Rattus norvegicus LOC501282 Protein LOC501282

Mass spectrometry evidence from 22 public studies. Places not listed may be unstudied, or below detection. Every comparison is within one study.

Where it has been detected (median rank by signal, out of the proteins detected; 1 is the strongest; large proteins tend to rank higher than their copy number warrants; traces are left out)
• R28 cells [#210 of 4200 (1 study)]
• cultured neuronal cells [#950 of 6300 (1 study)]
• primary hepatocytes [#670 of 2200 (1 study)]
• liver [#1300 of 3700 (3 studies, 1200 to 1800)]
• RCS cells [#1300 of 3400 (1 study)]
• hippocampus [#1800 of 5200 (2 studies, 1700 to 1900)]
• nucleus accumbens [#1700 of 4600 (1 study)]
• oligodendrocyte precursor cells [#1500 of 3400 (1 study)]
• ovary [#1400 of 2400 (1 study)]
• heart left ventricle [#1500 of 2800 (1 study)]
• cardiomyocytes [#1900 of 4200 (2 studies, 1700 to 2100)]
• INS-1 cells [#2100 of 5000 (1 study)]
• astrocytes [#1900 of 3700 (1 study)]
• cardiac fibroblasts [#1700 of 2800 (1 study)]
• medial amygdala [#2200 of 4500 (1 study)]
• neocortex [#2000 of 3300 (1 study)]
• frontal cortex [#2800 of 6700 (1 study)]

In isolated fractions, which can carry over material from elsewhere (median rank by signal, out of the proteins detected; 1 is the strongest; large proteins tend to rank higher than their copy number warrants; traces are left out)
• brain, synaptic vesicles [#860 of 3200 (1 study)]

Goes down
• thapsigargin 200 nM (4 h) vs untreated [rat INS-1E insulinoma cells]: 2.2× (n=2)
• thapsigargin 200 nM (16 h) vs untreated [rat INS-1E insulinoma cells]: 12× (n=2)
• thapsigargin 200 nM (24 h) vs untreated [rat INS-1E insulinoma cells]: 13× (n=2)

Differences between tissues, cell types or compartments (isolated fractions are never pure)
• cardiac fibroblasts vs cardiomyocytes [Rattus norvegicus]: 1.6× higher (n=3)